Whole-cell proteome of calnexin knockout human HEK293T cells (1 to 233 of 7019)

HEK293T cells in which the gene for the ER chaperone calnexin had been knocked out were transfected with an empty vector and lysed two days later. Whole-cell protein was digested and the peptides were fractionated before measurement. This is the knockout baseline of the study.

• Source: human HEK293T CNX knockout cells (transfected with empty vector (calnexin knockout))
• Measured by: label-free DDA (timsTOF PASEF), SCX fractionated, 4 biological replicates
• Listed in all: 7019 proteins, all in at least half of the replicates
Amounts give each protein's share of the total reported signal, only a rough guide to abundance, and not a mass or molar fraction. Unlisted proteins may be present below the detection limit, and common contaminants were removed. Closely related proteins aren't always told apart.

EEF2 (Elongation factor 2) [P13639]: 22000 ppm; GAPDH (Glyceraldehyde-3-phosphate dehydrogenase) [P04406]: 9200 ppm; EEF1A1/EEF1A1P5 (Elongation factor 1-alpha 1) [P68104]: 6800 ppm; HSP90AB1 (Heat shock protein HSP 90-beta) [P08238]: 5500 ppm; HSP90AA1 (Heat shock protein HSP 90-alpha) [P07900]: 5300 ppm; NPM1 (Nucleophosmin) [P06748]: 5300 ppm; ENO1 (Alpha-enolase) [P06733]: 4800 ppm; LDHA (L-lactate dehydrogenase A chain) [P00338]: 4700 ppm; HSPD1 (60 kDa heat shock protein, mitochondrial) [P10809]: 4500 ppm; TPI1 (Triosephosphate isomerase) [P60174]: 4200 ppm; YWHAE (14-3-3 protein epsilon) [P62258]: 4000 ppm; PKM (Pyruvate kinase PKM) [P14618]: 3500 ppm; RPL22 (Large ribosomal subunit protein eL22) [P35268]: 3400 ppm; LDHB (L-lactate dehydrogenase B chain) [P07195]: 3200 ppm; RPL9 (Large ribosomal subunit protein uL6) [P32969]: 3100 ppm; HNRNPK (Heterogeneous nuclear ribonucleoprotein K) [P61978]: 2900 ppm; CKB (Creatine kinase B-type) [P12277]: 2900 ppm; PPIA (Peptidyl-prolyl cis-trans isomerase A) [P62937]: 2800 ppm; CCT4 (T-complex protein 1 subunit delta) [P50991]: 2700 ppm; PGAM1 (Phosphoglycerate mutase 1) [P18669]: 2700 ppm; HSPA8 (Heat shock cognate 71 kDa protein) [P11142]: 2600 ppm; ACTG2/ACTC1/ACTA2/… (Actin, gamma-enteric smooth muscle) [P63267]: 2600 ppm; HSPA1B/HSPA1A (Heat shock 70 kDa protein 1B) [P0DMV9]: 2600 ppm.
RPS15 (Small ribosomal subunit protein uS19) [P62841]: 2600 ppm; HSP90AB2P (Putative heat shock protein HSP 90-beta 2) [Q58FF8]: 2600 ppm; CCT5 (T-complex protein 1 subunit epsilon) [P48643]: 2600 ppm; TUBB (Tubulin beta chain) [P07437]: 2500 ppm; ATP5F1B (ATP synthase F(1) complex subunit beta, mitochondrial) [P06576]: 2500 ppm; YWHAB (14-3-3 protein beta/alpha) [P31946]: 2500 ppm; HSPA6 (Heat shock 70 kDa protein 6) [P17066]: 2400 ppm; EIF5A (Eukaryotic translation initiation factor 5A-1) [P63241]: 2400 ppm; AHCY (Adenosylhomocysteinase) [P23526]: 2400 ppm; TCP1 (T-complex protein 1 subunit alpha) [P17987]: 2400 ppm; ALDOA (Fructose-bisphosphate aldolase A) [P04075]: 2400 ppm; GLO1 (Lactoylglutathione lyase) [Q04760]: 2400 ppm; RPLP1 (Large ribosomal subunit protein P1) [P05386]: 2400 ppm; MIF (Macrophage migration inhibitory factor) [P14174]: 2300 ppm; NCL (Nucleolin) [P19338]: 2300 ppm; CCT7 (T-complex protein 1 subunit eta) [Q99832]: 2300 ppm; HSPA9 (Stress-70 protein, mitochondrial) [P38646]: 2200 ppm; CCT2 (T-complex protein 1 subunit beta) [P78371]: 2200 ppm; TKT (Transketolase) [P29401]: 2100 ppm; TAGLN2 (Transgelin-2) [P37802]: 2100 ppm; C1QBP (Complement component 1 Q subcomponent-binding protein, mitochondrial) [Q07021]: 2100 ppm; TXN (Thioredoxin) [P10599]: 2100 ppm; HNRNPA1/HNRNPA1L2 (Heterogeneous nuclear ribonucleoprotein A1) [P09651]: 2100 ppm.
CFL1 (Cofilin-1) [P23528]: 2100 ppm; HNRNPU (Heterogeneous nuclear ribonucleoprotein U) [Q00839]: 2100 ppm; UBA1 (Ubiquitin-like modifier-activating enzyme 1) [P22314]: 2000 ppm; YWHAQ (14-3-3 protein theta) [P27348]: 2000 ppm; PRDX1 (Peroxiredoxin-1) [Q06830]: 2000 ppm; TUBB8 (Tubulin beta-8 chain) [Q3ZCM7]: 2000 ppm; CCT6A (T-complex protein 1 subunit zeta) [P40227]: 2000 ppm; ACTG1 (Actin, cytoplasmic 2) [P63261]: 1900 ppm; PTGES3 (Prostaglandin E synthase 3) [Q15185]: 1900 ppm; ATIC (Bifunctional purine biosynthesis protein ATIC) [P31939]: 1800 ppm; RPS7 (Small ribosomal subunit protein eS7) [P62081]: 1800 ppm; PCNA (Proliferating cell nuclear antigen) [P12004]: 1800 ppm; GPI (Glucose-6-phosphate isomerase) [P06744]: 1800 ppm; YWHAZ (14-3-3 protein zeta/delta) [P63104]: 1800 ppm; FASN (Fatty acid synthase) [P49327]: 1700 ppm; RPLP2 (Large ribosomal subunit protein P2) [P05387]: 1700 ppm; RPL3 (Large ribosomal subunit protein uL3) [P39023]: 1700 ppm; PTBP1 (Polypyrimidine tract-binding protein 1) [P26599]: 1700 ppm; EEF1G (Elongation factor 1-gamma) [P26641]: 1700 ppm; PDIA6 (Protein disulfide-isomerase A6) [Q15084]: 1600 ppm; NONO (Non-POU domain-containing octamer-binding protein) [Q15233]: 1600 ppm; CALR (Calreticulin) [P27797]: 1600 ppm; EIF4A3 (Eukaryotic initiation factor 4A-III) [P38919]: 1600 ppm.
MDH2 (Malate dehydrogenase, mitochondrial) [P40926]: 1600 ppm; RPL7 (Large ribosomal subunit protein uL30) [P18124]: 1600 ppm; HNRNPA2B1 (Heterogeneous nuclear ribonucleoproteins A2/B1) [P22626]: 1600 ppm; RPL23 (Large ribosomal subunit protein uL14) [P62829]: 1500 ppm; PPDPF (Pancreatic progenitor cell differentiation and proliferation factor) [Q9H3Y8]: 1500 ppm; KPNA2 (Importin subunit alpha-1) [P52292]: 1500 ppm; XRCC5 (X-ray repair cross-complementing protein 5) [P13010]: 1500 ppm; COX5A (Cytochrome c oxidase subunit 5A, mitochondrial) [P20674]: 1500 ppm; ANP32A (Acidic leucine-rich nuclear phosphoprotein 32 family member A) [P39687]: 1500 ppm; XRCC6 (X-ray repair cross-complementing protein 6) [P12956]: 1500 ppm; YWHAG (14-3-3 protein gamma) [P61981]: 1500 ppm; RPS17 (Small ribosomal subunit protein eS17) [P08708]: 1500 ppm; SSBP1 (Single-stranded DNA-binding protein, mitochondrial) [Q04837]: 1400 ppm; NAP1L1 (Nucleosome assembly protein 1-like 1) [P55209]: 1400 ppm; DDX39B (Spliceosome RNA helicase DDX39B) [Q13838]: 1400 ppm; NASP (Nuclear autoantigenic sperm protein) [P49321]: 1400 ppm; CCT3 (T-complex protein 1 subunit gamma) [P49368]: 1400 ppm; NME1 (Nucleoside diphosphate kinase A) [P15531]: 1400 ppm; HSPH1 (Heat shock protein 105 kDa) [Q92598]: 1400 ppm; KPNB1 (Importin subunit beta-1) [Q14974]: 1400 ppm; PHB2 (Prohibitin-2) [Q99623]: 1400 ppm; TRIM28 (Transcription intermediary factor 1-beta) [Q13263]: 1400 ppm; YBX1 (Y-box-binding protein 1) [P67809]: 1400 ppm.
ACTB (Actin, cytoplasmic 1) [P60709]: 1400 ppm; CACYBP (Calcyclin-binding protein) [Q9HB71]: 1400 ppm; IMPDH2 (Inosine-5'-monophosphate dehydrogenase 2) [P12268]: 1400 ppm; SNRPD1 (Small nuclear ribonucleoprotein Sm D1) [P62314]: 1400 ppm; PGK1 (Phosphoglycerate kinase 1) [P00558]: 1400 ppm; PSMB6 (Proteasome subunit beta type-6) [P28072]: 1300 ppm; NME2 (Nucleoside diphosphate kinase B) [P22392]: 1300 ppm; HMGB1/HMGB1P1 (High mobility group protein B1) [P09429]: 1300 ppm; EEF1B2 (Elongation factor 1-beta) [P24534]: 1300 ppm; EIF4A1 (Eukaryotic initiation factor 4A-I) [P60842]: 1300 ppm; ACLY (ATP-citrate synthase) [P53396]: 1300 ppm; RPL19 (Large ribosomal subunit protein eL19) [P84098]: 1300 ppm; VCP (Transitional endoplasmic reticulum ATPase) [P55072]: 1300 ppm; BTF3 (Transcription factor BTF3) [P20290]: 1300 ppm; PARP1 (Poly [ADP-ribose] polymerase 1) [P09874]: 1300 ppm; VBP1 (Prefoldin subunit 3) [P61758]: 1300 ppm; RPLP0 (Large ribosomal subunit protein uL10) [P05388]: 1300 ppm; HSP90B1 (Endoplasmin) [P14625]: 1300 ppm; RPL13 (Large ribosomal subunit protein eL13) [P26373]: 1300 ppm; GSTP1 (Glutathione S-transferase P) [P09211]: 1300 ppm; RPL5 (Large ribosomal subunit protein uL18) [P46777]: 1300 ppm; SRSF2 (Serine/arginine-rich splicing factor 2) [Q01130]: 1300 ppm; PRDX2 (Peroxiredoxin-2) [P32119]: 1300 ppm.
EIF4B (Eukaryotic translation initiation factor 4B) [P23588]: 1300 ppm; RPL12 (Large ribosomal subunit protein uL11) [P30050]: 1200 ppm; RPSA (Small ribosomal subunit protein uS2) [P08865]: 1200 ppm; PAICS (Bifunctional phosphoribosylaminoimidazole carboxylase/phosphoribosylaminoimidazole succinocarboxamide synthetase) [P22234]: 1200 ppm; SFPQ (Splicing factor, proline- and glutamine-rich) [P23246]: 1200 ppm; HSPA5 (Endoplasmic reticulum chaperone BiP) [P11021]: 1200 ppm; PCBP2 (Poly(rC)-binding protein 2) [Q15366]: 1200 ppm; ATP5F1A (ATP synthase F(1) complex subunit alpha, mitochondrial) [P25705]: 1200 ppm; SERBP1 (SERPINE1 mRNA-binding protein 1) [Q8NC51]: 1200 ppm; P4HB (Protein disulfide-isomerase) [P07237]: 1200 ppm; RPL21 (Large ribosomal subunit protein eL21) [P46778]: 1200 ppm; OAT (Ornithine aminotransferase, mitochondrial) [P04181]: 1200 ppm; STIP1 (Stress-induced-phosphoprotein 1) [P31948]: 1200 ppm; HNRNPM (Heterogeneous nuclear ribonucleoprotein M) [P52272]: 1200 ppm; PPA1 (Inorganic pyrophosphatase) [Q15181]: 1200 ppm; SSB (Lupus La protein) [P05455]: 1200 ppm; RTCB (RNA-splicing ligase RtcB homolog) [Q9Y3I0]: 1200 ppm; AKR1B1 (Aldo-keto reductase family 1 member B1) [P15121]: 1200 ppm; ANXA5 (Annexin A5) [P08758]: 1200 ppm; RPL10A (Large ribosomal subunit protein uL1) [P62906]: 1200 ppm; PFN1 (Profilin-1) [P07737]: 1200 ppm; RBM3 (RNA-binding protein 3) [P98179]: 1200 ppm; MTHFD1 (C-1-tetrahydrofolate synthase, cytoplasmic) [P11586]: 1200 ppm.
RPS8 (Small ribosomal subunit protein eS8) [P62241]: 1200 ppm; PHGDH (D-3-phosphoglycerate dehydrogenase) [O43175]: 1200 ppm; CCT8 (T-complex protein 1 subunit theta) [P50990]: 1200 ppm; PSMA5 (Proteasome subunit alpha type-5) [P28066]: 1200 ppm; RPS3A (Small ribosomal subunit protein eS1) [P61247]: 1100 ppm; RACK1 (Small ribosomal subunit protein RACK1) [P63244]: 1100 ppm; RPS27A/UBA52/UBB/… (Ubiquitin-ribosomal protein eS31 fusion protein) [P62979]: 1100 ppm; PRPSAP2 (Phosphoribosyl pyrophosphate synthase-associated protein 2) [O60256]: 1100 ppm; CBX3 (Chromobox protein homolog 3) [Q13185]: 1100 ppm; PEBP1 (Phosphatidylethanolamine-binding protein 1) [P30086]: 1100 ppm; HSPE1 (10 kDa heat shock protein, mitochondrial) [P61604]: 1100 ppm; EEF1A2 (Elongation factor 1-alpha 2) [Q05639]: 1100 ppm; RPL4 (Large ribosomal subunit protein uL4) [P36578]: 1100 ppm; KHDRBS1 (KH domain-containing, RNA-binding, signal transduction-associated protein 1) [Q07666]: 1100 ppm; PRDX6 (Peroxiredoxin-6) [P30041]: 1100 ppm; MDH1 (Malate dehydrogenase, cytoplasmic) [P40925]: 1100 ppm; DDOST (Dolichyl-diphosphooligosaccharide--protein glycosyltransferase 48 kDa subunit) [P39656]: 1100 ppm; CLTC (Clathrin heavy chain 1) [Q00610]: 1100 ppm; AK2 (Adenylate kinase 2, mitochondrial) [P54819]: 1100 ppm; SYNCRIP (Heterogeneous nuclear ribonucleoprotein Q) [O60506]: 1000 ppm; FKBP4 (Peptidyl-prolyl cis-trans isomerase FKBP4) [Q02790]: 1000 ppm; HNRNPD (Heterogeneous nuclear ribonucleoprotein D0) [Q14103]: 1000 ppm; HSPA4 (Heat shock 70 kDa protein 4) [P34932]: 1000 ppm.
RPS4X (Small ribosomal subunit protein eS4, X isoform) [P62701]: 1000 ppm; NUDC (Nuclear migration protein nudC) [Q9Y266]: 1000 ppm; DLD (Dihydrolipoyl dehydrogenase, mitochondrial) [P09622]: 1000 ppm; HNRNPH1 (Heterogeneous nuclear ribonucleoprotein H) [P31943]: 1000 ppm; PA2G4 (Proliferation-associated protein 2G4) [Q9UQ80]: 1000 ppm; HSD17B10 (3-hydroxyacyl-CoA dehydrogenase type-2) [Q99714]: 1000 ppm; DIS3 (Exosome complex exonuclease RRP44) [Q9Y2L1]: 1000 ppm; CBS (Cystathionine beta-synthase) [P35520]: 1000 ppm; PPP2R1A (Serine/threonine-protein phosphatase 2A 65 kDa regulatory subunit A alpha isoform) [P30153]: 1000 ppm; PRDX3 (Thioredoxin-dependent peroxide reductase, mitochondrial) [P30048]: 990 ppm; EIF3C/EIF3CL (Eukaryotic translation initiation factor 3 subunit C) [Q99613]: 970 ppm; MRPL12 (Large ribosomal subunit protein bL12m) [P52815]: 970 ppm; NACA (Nascent polypeptide-associated complex subunit alpha, muscle-specific form) [E9PAV3]: 970 ppm; RPL18 (Large ribosomal subunit protein eL18) [Q07020]: 970 ppm; CHORDC1 (Cysteine and histidine-rich domain-containing protein 1) [Q9UHD1]: 960 ppm; RPL38 (Large ribosomal subunit protein eL38) [P63173]: 960 ppm; ETFA (Electron transfer flavoprotein subunit alpha, mitochondrial) [P13804]: 960 ppm; RPL27 (Large ribosomal subunit protein eL27) [P61353]: 960 ppm; GON4L (GON-4-like protein) [Q3T8J9]: 950 ppm; VDAC1 (Non-selective voltage-gated ion channel VDAC1) [P21796]: 930 ppm; EIF6 (Eukaryotic translation initiation factor 6) [P56537]: 930 ppm; CLIC1 (Chloride intracellular channel protein 1) [O00299]: 930 ppm; CA2 (Carbonic anhydrase 2) [P00918]: 930 ppm.
G3BP1 (Ras GTPase-activating protein-binding protein 1) [Q13283]: 920 ppm; GDI2 (Rab GDP dissociation inhibitor beta) [P50395]: 910 ppm; RPL32 (Large ribosomal subunit protein eL32) [P62910]: 910 ppm; RPS2 (Small ribosomal subunit protein uS5) [P15880]: 910 ppm; RPS11 (Small ribosomal subunit protein uS17) [P62280]: 910 ppm; PDCD5 (Programmed cell death protein 5) [O14737]: 900 ppm; DNAJA1 (DnaJ homolog subfamily A member 1) [P31689]: 900 ppm; PHB1 (Prohibitin 1) [P35232]: 890 ppm; RPS5 (Small ribosomal subunit protein uS7) [P46782]: 890 ppm; SHMT2 (Serine hydroxymethyltransferase, mitochondrial) [P34897]: 890 ppm; TUFM (Elongation factor Tu, mitochondrial) [P49411]: 890 ppm; MYH9 (Myosin-9) [P35579]: 890 ppm; BZW1 (eIF5-mimic protein 2) [Q7L1Q6]: 880 ppm; TBCA (Tubulin-specific chaperone A) [O75347]: 880 ppm; RPS15A (Small ribosomal subunit protein uS8) [P62244]: 870 ppm; STOML2 (Stomatin-like protein 2, mitochondrial) [Q9UJZ1]: 870 ppm; CYCS (Cytochrome c) [P99999]: 870 ppm; PRPF19 (Pre-mRNA-processing factor 19) [Q9UMS4]: 870 ppm; PDIA4 (Protein disulfide-isomerase A4) [P13667]: 870 ppm; RPL30 (Large ribosomal subunit protein eL30) [P62888]: 870 ppm; CSE1L (Exportin-2) [P55060]: 870 ppm; PSMC4 (26S proteasome regulatory subunit 6B) [P43686]: 860 ppm; STMN1 (Stathmin) [P16949]: 860 ppm.
EFTUD2 (116 kDa U5 small nuclear ribonucleoprotein component) [Q15029]: 860 ppm; PSMA1 (Proteasome subunit alpha type-1) [P25786]: 860 ppm; EIF4H (Eukaryotic translation initiation factor 4H) [Q15056]: 850 ppm; HNRNPC/HNRNPCL1/HNRNPCL2/… (Heterogeneous nuclear ribonucleoproteins C1/C2) [P07910]: 850 ppm; TOMM22 (Mitochondrial import receptor subunit TOM22 homolog) [Q9NS69]: 850 ppm; ALYREF (THO complex subunit 4) [Q86V81]: 850 ppm; DDX5 (Probable ATP-dependent RNA helicase DDX5) [P17844]: 850 ppm; SRSF3 (Serine/arginine-rich splicing factor 3) [P84103]: 850 ppm; YARS1 (Tyrosine--tRNA ligase, cytoplasmic) [P54577]: 850 ppm; RPS23 (Small ribosomal subunit protein uS12) [P62266]: 840 ppm; CTPS1 (CTP synthase 1) [P17812]: 840 ppm; ECHS1 (Enoyl-CoA hydratase, mitochondrial) [P30084]: 840 ppm; ATP5PD (ATP synthase peripheral stalk subunit d, mitochondrial) [O75947]: 830 ppm; TARDBP (TAR DNA-binding protein 43) [Q13148]: 830 ppm; TCOF1 (Treacle protein) [Q13428]: 820 ppm; TPT1 (Translationally-controlled tumor protein) [P13693]: 820 ppm; PLS3 (Plastin-3) [P13797]: 820 ppm; RPS3 (Small ribosomal subunit protein uS3) [P23396]: 820 ppm; RPA2 (Replication protein A 32 kDa subunit) [P15927]: 820 ppm; EIF3F (Eukaryotic translation initiation factor 3 subunit F) [O00303]: 820 ppm; RPL27A (Large ribosomal subunit protein uL15) [P46776]: 820 ppm; PDIA3 (Protein disulfide-isomerase A3) [P30101]: 810 ppm; PABPC1 (Polyadenylate-binding protein 1) [P11940]: 810 ppm.
DNAJC8 (DnaJ homolog subfamily C member 8) [O75937]: 810 ppm; PYGL (Glycogen phosphorylase, liver form) [P06737]: 810 ppm; DDX1 (ATP-dependent RNA helicase DDX1) [Q92499]: 800 ppm.

The most abundant proteins are translation elongation factors, glycolytic enzymes (GAPDH, enolase, lactate dehydrogenase, triosephosphate isomerase, pyruvate kinase), HSP90 and HSP70 chaperones, and the CCT chaperonin, which is typical of a fast-growing cultured human cell line. The inducible HSP70 family members HSPA1A/B and HSPA6 rank high, which may partly reflect transfection stress. Calnexin itself was not detected, consistent with the knockout.